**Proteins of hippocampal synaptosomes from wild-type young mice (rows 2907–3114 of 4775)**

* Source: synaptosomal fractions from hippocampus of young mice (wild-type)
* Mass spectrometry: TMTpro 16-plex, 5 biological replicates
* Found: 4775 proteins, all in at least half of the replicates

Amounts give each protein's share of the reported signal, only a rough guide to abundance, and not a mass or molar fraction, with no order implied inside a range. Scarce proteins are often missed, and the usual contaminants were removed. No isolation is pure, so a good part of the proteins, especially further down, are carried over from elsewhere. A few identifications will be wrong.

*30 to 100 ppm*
* ATP-binding cassette sub-family A member 2 (Abca2) [P41234]: usual location: endosome membrane and lysosome
* ATP-dependent translocase ABCB1 (Abcb1b/Nars1) [P06795]: usual location: cell membrane and apical cell membrane
* ATP-binding cassette sub-family B member 6 (Abcb6) [Q9DC29]: usual location: cell membrane and mitochondrion
* Broad substrate specificity ATP-binding cassette transporter ABCG2 (Abcg2) [Q7TMS5]: usual location: cell membrane and apical cell membrane
* Palmitoyl-protein thioesterase ABHD10, mitochondrial (Abhd10) [Q6PE15]: usual location: mitochondrion
* Golgi resident protein GCP60 (Acbd3) [Q8BMP6]: usual location: Golgi and mitochondrion
* Actin-like protein 6B (Actl6b) [Q99MR0]: usual location: nucleus
* Acylphosphatase-1 (Acyp1) [P56376]
* Adenylate cyclase type 6 (Adcy6/Adcy5) [Q01341]: usual location: cell membrane and cell projection
* Adhesion G protein-coupled receptor L2 (Adgrl2) [Q8JZZ7]: usual location: postsynaptic cell membrane
* Adenylosuccinate synthetase isozyme 1 (Adss1) [P28650]: usual location: cytoplasm and membrane
* Alkyldihydroxyacetonephosphate synthase, peroxisomal (Agps) [Q8C0I1]: usual location: peroxisome
* A-kinase anchor protein 7 isoform gamma (Akap7) [Q7TN79]: usual location: nucleus and cytoplasm
* Ankyrin repeat and MYND domain-containing protein 2 (Ankmy2) [Q3TPE9]: usual location: cell projection and cilium
* Rho guanine nucleotide exchange factor 17 (Arhgef17) [Q80U35]
* Actin-related protein 2/3 complex subunit 5-like protein (Arpc5l) [Q9D898]: usual location: cytoplasm and cytoskeleton
* Arpin (Arpin) [Q9D0A3]: usual location: cell projection and lamellipodium
* Asparagine synthetase [glutamine-hydrolyzing] (Asns) [Q61024]
* Late secretory pathway protein AVL9 homolog (Avl9) [Q80U56]: usual location: recycling endosome and membrane
* Flavin reductase (NADPH) (Blvrb) [Q923D2]: usual location: cytoplasm
* eIF5-mimic protein 1 (Bzw2/Bzw1) [Q91VK1]: usual location: cytoplasm
* Carbonic anhydrase 4 (Ca4) [Q64444]: usual location: cell membrane
* F-actin-uncapping protein LRRC16A (Carmil1) [Q6EDY6]: usual location: cytoplasm and cytoskeleton
* Caskin-2 (Caskin2/Caskin1) [Q8VHK1]: usual location: cytoplasm
* 3-oxoacyl-[acyl-carrier-protein] reductase (Cbr4) [Q91VT4]: usual location: mitochondrion
* CD63 antigen (Cd63) [P41731]: usual location: cell membrane and lysosome
* Cadherin-9 (Cdh9) [P70407]: usual location: cell membrane
* Charged multivesicular body protein 3 (Chmp3) [Q9CQ10]: usual location: cytoplasm and cytosol
* H(+)/Cl(-) exchange transporter 6 (Clcn6) [O35454]: usual location: late endosome membrane
* C-type lectin domain family 2 member L (Clec2l) [P0C7M9]: usual location: membrane
* Clathrin light chain A (Clta) [O08585]: usual location: cytoplasmic vesicle membrane and membrane
* Ciliary neurotrophic factor receptor subunit alpha (Cntfr) [O88507]: usual location: cell membrane
* Contactin-3 (Cntn3) [Q07409]: usual location: cell membrane
* Procollagen galactosyltransferase 1 (Colgalt1) [Q8K297]: usual location: endoplasmic reticulum
* Oxygen-dependent coproporphyrinogen-III oxidase, mitochondrial (Cpox) [P36552]: usual location: mitochondrion
* CTP synthase 1 (Ctps1) [P70698]: usual location: cytoplasm and cytosol
* Cathepsin F (Ctsf) [Q9R013]: usual location: lysosome
* Protein CASP (Cux1) [P70403]: usual location: Golgi
* Dynactin subunit 5 (Dctn5) [Q9QZB9]: usual location: cytoplasm and cytoskeleton
* DCN1-like protein 1 (Dcun1d1) [Q9QZ73]: usual location: nucleus and cytoplasm
* Neuronal migration protein doublecortin (Dcx/Dclk2) [O88809]: usual location: cytoplasm and cell projection
* Protein DENND6A (Dennd6a/Myh10) [Q8BH65]: usual location: recycling endosome and cytoplasm
* Density-regulated protein (Denr) [Q9CQJ6]: usual location: cytoplasm
* ATP-dependent RNA helicase DHX15 (Dhx15) [O35286]: usual location: nucleus and nucleolus
* Diablo IAP-binding mitochondrial protein (Diablo) [Q9JIQ3]: usual location: mitochondrion and cytoplasm
* Disks large homolog 5 (Dlg5) [E9Q9R9]: usual location: cell junction and cell membrane
* Dedicator of cytokinesis protein 11 (Dock11) [A2AF47]
* Dedicator of cytokinesis protein 2 (Dock2) [Q8C3J5]: usual location: endomembrane system and cytoplasm
* Dual specificity tyrosine-phosphorylation-regulated kinase 1A (Dyrk1a) [Q61214]: usual location: nucleus
* Nondiscriminating glutamyl-tRNA synthetase EARS2, mitochondrial (Ears2) [Q9CXJ1]: usual location: mitochondrion
* Emopamil-binding protein-like (Ebpl) [Q9D0P0]: usual location: endoplasmic reticulum
* Eukaryotic translation initiation factor 3 subunit I (Eif3i) [Q9QZD9]: usual location: cytoplasm
* Endosome/lysosome-associated apoptosis and autophagy regulator family member 2 (Elapor2) [Q3UZV7]: usual location: cell membrane
* Elongator complex protein 3 (Elp3) [Q9CZX0]: usual location: cytoplasm and nucleus
* ER membrane protein complex subunit 6 (Emc6) [Q9CQW0]: usual location: endoplasmic reticulum
* Ermin (Ermn) [Q5EBJ4]: usual location: cytoplasm and cytoskeleton
* Protein lifeguard 2 (Faim2) [Q8K097]: usual location: cell membrane and membrane raft
* Fatty acyl-CoA reductase 1 (Far1) [Q922J9]: usual location: peroxisome
* Protein farnesyltransferase/geranylgeranyltransferase type-1 subunit alpha (Fnta) [Q61239]
* FERM domain-containing protein 8 (Frmd8) [Q3UFK8]: usual location: cytoplasm and cytosol
* Gamma-aminobutyric acid receptor subunit alpha-2 (Gabra2) [P26048]: usual location: postsynaptic cell membrane and cell membrane
* GAS2-like protein 1 (Gas2l1) [Q8JZP9]: usual location: cytoplasm and cytoskeleton
* Lysosomal acid glucosylceramidase (Gba1) [P17439]: usual location: lysosome
* Glycerophosphodiester phosphodiesterase domain-containing protein 5 (Gdpd5) [Q640M6]: usual location: endomembrane system and cytoplasm
* GDP-L-fucose synthase (Gfus) [P23591]
* GRB10-interacting GYF protein 2 (Gigyf2) [Q6Y7W8]
* Lactoylglutathione lyase (Glo1) [Q9CPU0]
* Glia maturation factor beta (Gmfb) [Q9CQI3]
* Dihydroxyacetone phosphate acyltransferase (Gnpat) [P98192]: usual location: peroxisome
* Probable G-protein coupled receptor 162 (Gpr162) [Q3UN16]: usual location: cell membrane
* G-protein coupled receptor 37-like 1 (Gpr37l1) [Q99JG2]: usual location: cell membrane and cell projection
* G protein-coupled receptor kinase 3 (Grk3) [Q3UYH7]: usual location: postsynapse and presynapse
* Histone H1.3 (H1-3) [P43277]: usual location: nucleus and chromosome
* Hydroxyacylglutathione hydrolase-like protein (Haghl) [Q9DB32]
* Potassium/sodium hyperpolarization-activated cyclic nucleotide-gated channel 3 (Hcn3) [O88705]: usual location: cell membrane
* E3 ubiquitin-protein ligase HERC2 (Herc2) [Q4U2R1]: usual location: cytoplasm and cytoskeleton
* Adenosine 5'-monophosphoramidase HINT3 (Hint3) [Q9CPS6]: usual location: cytoplasm and nucleus
* High mobility group nucleosome-binding domain-containing protein 5 (Hmgn5) [Q9JL35]: usual location: nucleus
* Heterogeneous nuclear ribonucleoprotein A0 (Hnrnpa0) [Q9CX86]: usual location: nucleus
* Heterogeneous nuclear ribonucleoprotein F (Hnrnpf) [Q9Z2X1]: usual location: nucleus and nucleoplasm
* Protein IMPACT (Impact) [O55091]: usual location: cytoplasm
* Inositol hexakisphosphate kinase 1 (Ip6k1) [Q6PD10]: usual location: cytoplasm and nucleus
* Importin-4 (Ipo4) [Q8VI75]: usual location: cytoplasm and nucleus
* Importin-9 (Ipo9) [Q91YE6]: usual location: cytoplasm and nucleus
* T-cell immunomodulatory protein (Itfg1) [Q99KW9]: usual location: secreted and membrane
* Junctional cadherin 5-associated protein (Jcad) [Q5DTX6]: usual location: cell junction and adherens junction
* Junction-mediating and -regulatory protein (Jmy) [Q9QXM1]: usual location: nucleus and cytoplasmic vesicle
* Potassium voltage-gated channel subfamily KQT member 3 (Kcnq3) [Q8K3F6]: usual location: cell membrane
* Ragulator complex protein LAMTOR1 (Lamtor1) [Q9CQ22]: usual location: lysosome and late endosome membrane
* Galectin-related protein (Lgalsl) [Q8VED9]
* Leucine-rich repeat transmembrane neuronal protein 2 (Lrrtm2) [Q8BGA3]: usual location: cell membrane and postsynaptic cell membrane
* ADP-ribose glycohydrolase MACROD1 (Macrod1) [Q922B1]: usual location: nucleus
* Mitogen-activated protein kinase kinase kinase 3 (Map3k3) [Q61084]
* C-Jun-amino-terminal kinase-interacting protein 1 (Mapk8ip1) [Q9WVI9]: usual location: cytoplasm and perinuclear region
* Guanine nucleotide exchange factor DBS (Mcf2l) [Q64096]: usual location: cytoplasm and cell membrane
* Malignant T-cell-amplified sequence 1 (Mcts1) [Q9DB27]: usual location: cytoplasm
* MAM domain-containing glycosylphosphatidylinositol anchor protein 1 (Mdga1) [Q0PMG2]: usual location: cell membrane
* Tyrosine-protein kinase Mer (Mertk) [Q60805]: usual location: cell membrane
* MOB kinase activator 1B (Mob1b) [Q8BPB0]: usual location: cytoplasm and nucleus
* Large ribosomal subunit protein uL13m (Mrpl13) [Q9D1P0]: usual location: mitochondrion
* Large ribosomal subunit protein bL19m (Mrpl19) [Q9D338]: usual location: mitochondrion
* Mitochondrial peptide methionine sulfoxide reductase (Msra) [Q9D6Y7]: usual location: mitochondrion and cytoplasm
* Methionine-R-sulfoxide reductase B2, mitochondrial (Msrb2) [Q78J03]: usual location: mitochondrion
* Transcription termination factor 2, mitochondrial (Mterf2) [Q8BKY8]: usual location: mitochondrion
* SH2/SH3 adapter protein Nck1 (Nck1) [Q99M51]: usual location: cytoplasm and endoplasmic reticulum
* Nck-associated protein 1-like (Nckap1l) [Q8K1X4]: usual location: membrane and cytoplasm
* Nuclear receptor coactivator 7 (Ncoa7) [Q6DFV7]: usual location: nucleus
* NADH dehydrogenase [ubiquinone] 1 alpha subcomplex subunit 5 (Ndufa5) [Q9CPP6]: usual location: mitochondrion
* Neuroligin-1 (Nlgn1) [Q99K10]: usual location: cell membrane and postsynaptic density
* Protein numb homolog (Numb) [Q9QZS3]: usual location: cell membrane and endosome membrane
* Nuclear pore complex protein Nup93 (Nup93) [Q8BJ71]: usual location: nucleus and nuclear pore complex
* 3-oxoacyl-[acyl-carrier-protein] synthase, mitochondrial (Oxsm) [Q9D404]: usual location: mitochondrion
* Prolyl 4-hydroxylase subunit alpha-1 (P4ha1) [Q60715]: usual location: endoplasmic reticulum
* Phosphoprotein associated with glycosphingolipid-enriched microdomains 1 (Pag1) [Q3U1F9]: usual location: cell membrane
* Pannexin-2 (Panx2) [Q6IMP4]: usual location: cell membrane and Golgi
* Bifunctional 3'-phosphoadenosine 5'-phosphosulfate synthase 1 (Papss1) [Q60967]
* Poly(rC)-binding protein 3 (Pcbp3) [P57722]: usual location: cytoplasm
* Pecanex-like protein 1 (Pcnx1) [Q9QYC1]: usual location: membrane
* Choline-phosphate cytidylyltransferase B (Pcyt1b) [Q811Q9]: usual location: endoplasmic reticulum and cytoplasm
* Programmed cell death protein 6 (Pdcd6) [P12815]: usual location: endoplasmic reticulum and cytoplasmic vesicle
* Peroxisomal membrane protein 11B (Pex11b) [Q9Z210]: usual location: peroxisome
* GPI-anchor transamidase (Pigk) [Q9CXY9]: usual location: endoplasmic reticulum
* Phosphatidylinositol 4-phosphate 3-kinase C2 domain-containing subunit alpha (Pik3c2a) [Q61194]: usual location: cell membrane and cytoplasmic vesicle
* Phospholipase D2 (Pld2) [P97813]: usual location: cell membrane
* Protein phosphatase 1G (Ppm1g) [Q61074]: usual location: nucleus and membrane
* Protein phosphatase 1L (Ppm1l) [Q8BHN0]: usual location: membrane
* Protein phosphatase 1 regulatory subunit 12C (Ppp1r12c) [Q3UMT1]: usual location: cytoplasm and cytoskeleton
* Serine/threonine-protein phosphatase 2A catalytic subunit alpha isoform (Ppp2ca) [P63330]: usual location: cytoplasm and nucleus
* Peroxiredoxin-4 (Prdx4) [O08807]: usual location: cytoplasm and endoplasmic reticulum
* Prickle-like protein 1 (Prickle1) [Q3U5C7]: usual location: nucleus and cytoplasm
* 5'-AMP-activated protein kinase catalytic subunit alpha-2 (Prkaa2) [Q8BRK8]: usual location: cytoplasm and nucleus
* 5'-AMP-activated protein kinase subunit gamma-1 (Prkag1) [O54950]
* Protein kinase C delta type (Prkcd) [P28867]: usual location: cytoplasm and perinuclear region
* Prominin-1 (Prom1) [O54990]: usual location: apical cell membrane and cell projection
* Prosaposin (Psap) [Q61207]: usual location: secreted and lysosome
* PC4 and SFRS1-interacting protein (Psip1) [Q99JF8]: usual location: nucleus
* Polypyrimidine tract-binding protein 2 (Ptbp2) [Q91Z31]: usual location: nucleus
* Phosphatidylserine synthase 1 (Ptdss1) [Q99LH2]: usual location: endoplasmic reticulum
* Tyrosine-protein phosphatase non-receptor type 1 (Ptpn1) [P35821]: usual location: endoplasmic reticulum
* Receptor-type tyrosine-protein phosphatase kappa (Ptprk) [P35822]: usual location: membrane
* Uncharacterized protein C2orf72 homolog (Q9CYS6)
* mRNA export factor (Rae1) [Q8C570]: usual location: cytoplasm and nucleus
* Ankycorbin (Rai14/Phactr1) [Q9EP71]: usual location: cytoplasm and cytoskeleton
* RAS guanyl-releasing protein 1 (Rasgrp1) [Q9Z1S3]: usual location: cytoplasm and cytosol
* Retinol-binding protein 1 (Rbp1) [Q00915]: usual location: cytoplasm and lipid droplet
* RELT-like protein 2 (Rell2) [Q8BRJ3]: usual location: cell membrane
* GTP-binding protein REM 2 (Rem2) [Q8VEL9]: usual location: cell membrane
* Regulator of G-protein signaling 19 (Rgs19/Rgs17/Rgs20) [Q9CX84]: usual location: membrane
* Regulator of G-protein signaling 20 (Rgs20) [Q9QZB1]: usual location: membrane and nucleus
* Large ribosomal subunit protein uL5 (Rpl11) [Q9CXW4]: usual location: nucleus and nucleolus
* Large ribosomal subunit protein eL42 (Rpl36a) [P83882]: usual location: cytoplasm
* Ras suppressor protein 1 (Rsu1) [Q01730]
* RUN and FYVE domain-containing protein 2 (Rufy2) [Q8R4C2]: usual location: nucleus
* RUN domain-containing protein 3A (Rundc3a) [O08576]
* Small COPII coat GTPase SAR1B (Sar1b) [Q9CQC9]: usual location: endoplasmic reticulum and Golgi
* Myotubularin-related protein 13 (Sbf2) [E9PXF8]: usual location: cytoplasm and perinuclear region
* Syntenin-1 (Sdcbp) [O08992]: usual location: cell junction and focal adhesion
* Protein transport protein Sec61 subunit alpha isoform 1 (Sec61a1/Sec61a2) [P61620]: usual location: endoplasmic reticulum
* Protein adenylyltransferase SelO, mitochondrial (Selenoo) [Q9DBC0]: usual location: mitochondrion
* Glia-derived nexin (Serpine2) [Q07235]: usual location: secreted and extracellular space
* Leucine-rich repeat protein SHOC-2 (Shoc2) [O88520]: usual location: cytoplasm and nucleus
* Monocarboxylate transporter 2 (Slc16a7) [O70451]: usual location: cell membrane and cytoplasm
* Solute carrier family 23 member 2 (Slc23a2) [Q9EPR4]: usual location: cell membrane
* Mitochondrial dicarboxylate carrier (Slc25a10) [Q9QZD8]: usual location: mitochondrion
* Brain mitochondrial carrier protein 1 (Slc25a14) [Q9Z2B2]: usual location: mitochondrion
* Solute carrier family 25 member 44 (Slc25a44) [Q8BGF9]: usual location: mitochondrion
* Sodium-dependent neutral amino acid transporter B(0)AT2 (Slc6a15/Slc6a17) [Q8BG16]: usual location: membrane
* SLIT and NTRK-like protein 1 (Slitrk1) [Q810C1]: usual location: membrane and secreted
* Protein-lysine N-trimethyltransferase SMYD5 (Smyd5) [Q3TYX3]: usual location: cytoplasm
* Sorting nexin-7 (Snx7) [Q9CY18]: usual location: early endosome membrane
* Sequestosome-1 (Sqstm1) [Q64337]: usual location: cytoplasmic vesicle and autophagosome
* Signal recognition particle receptor subunit beta (Srprb) [P47758]: usual location: endoplasmic reticulum
* Lupus La protein homolog (Ssb) [P32067]: usual location: nucleus
* Translocon-associated protein subunit gamma (Ssr3) [Q9DCF9]: usual location: endoplasmic reticulum
* Hsc70-interacting protein (St13) [Q99L47]: usual location: cytoplasm
* Serine/threonine-protein kinase 32C (Stk32c) [Q8QZV4]
* Synaptotagmin-11 (Syt11) [Q9R0N3]: usual location: cytoplasmic vesicle membrane and perikaryon
* TBC1 domain family member 5 (Tbc1d5) [Q80XQ2]: usual location: endosome membrane and cytoplasmic vesicle
* Thrombospondin type-1 domain-containing protein 7A (Thsd7a) [Q69ZU6]: usual location: cell membrane and cell projection
* Mitochondrial import inner membrane translocase subunit Tim17-B (Timm17b) [Q9Z0V7]: usual location: mitochondrion
* Mitochondrial import inner membrane translocase subunit Tim23 (Timm23) [Q9WTQ8]: usual location: mitochondrion
* Complex I assembly factor TIMMDC1, mitochondrial (Timmdc1) [Q8BUY5]: usual location: mitochondrion
* Transmembrane 9 superfamily member 4 (Tm9sf4) [Q8BH24]: usual location: membrane and Golgi
* Transmembrane emp24 domain-containing protein 4 (Tmed4) [Q8R1V4]: usual location: endoplasmic reticulum
* Transmembrane protein 121B (Tmem121b) [Q99MX7]
* Transmembrane protein 143 (Tmem143) [Q8VD26]: usual location: membrane
* Transmembrane protein 163 (Tmem163) [Q8C996]: usual location: cytoplasmic vesicle and secretory vesicle
* Membralin (Tmem259) [Q8CIV2]: usual location: endoplasmic reticulum
* Osmosensitive cation channel TMEM63C (Tmem63c) [Q8CBX0]: usual location: endoplasmic reticulum and cell membrane
* Proton-transporting V-type ATPase complex assembly regulator TMEM9 (Tmem9) [Q9CR23]: usual location: lysosome and late endosome membrane
* DNA topoisomerase 2-beta (Top2b) [Q64511]: usual location: nucleus and nucleolus
* Trafficking kinesin-binding protein 1 (Trak1) [Q6PD31]: usual location: cytoplasm and nucleus
* Tetraspanin-18 (Tspan18) [Q80WR1]: usual location: membrane
* Tau-tubulin kinase 1 (Ttbk1) [Q6PCN3]: usual location: cytoplasm
* Transthyretin (Ttr) [P07309]: usual location: secreted
* Ubiquitin-associated domain-containing protein 2 (Ubac2) [Q8R1K1]: usual location: endoplasmic reticulum
* Ubiquitin-protein ligase E3C (Ube3c) [Q80U95]
* E3 ubiquitin-protein ligase UBR3 (Ubr3) [Q5U430]: usual location: membrane
* Ubiquitin-fold modifier-conjugating enzyme 1 (Ufc1) [Q9CR09]
* Regulator of nonsense transcripts 2 (Upf2) [A2AT37]: usual location: cytoplasm and perinuclear region
* Valine--tRNA ligase, mitochondrial (Vars2) [Q3U2A8]: usual location: mitochondrion
* Vitamin K epoxide reductase complex subunit 1-like protein 1 (Vkorc1l1) [Q6TEK5]: usual location: endoplasmic reticulum
* Vesicle transport through interaction with t-SNAREs homolog 1B (Vti1b) [O88384]: usual location: early endosome membrane and late endosome membrane
* Actin-binding protein WASF2 (Wasf2) [Q8BH43]: usual location: cytoplasm and cytoskeleton
* NEDD4-like E3 ubiquitin-protein ligase WWP1 (Wwp1) [Q8BZZ3]: usual location: cytoplasm and cell membrane
* NEDD4-like E3 ubiquitin-protein ligase WWP2 (Wwp2) [Q9DBH0]: usual location: nucleus
* E3 ubiquitin-protein ligase ZNF598 (Znf598) [Q80YR4]: usual location: cytoplasm and cytosol
* Zinc finger Ran-binding domain-containing protein 2 (Zranb2) [Q9R020]: usual location: nucleus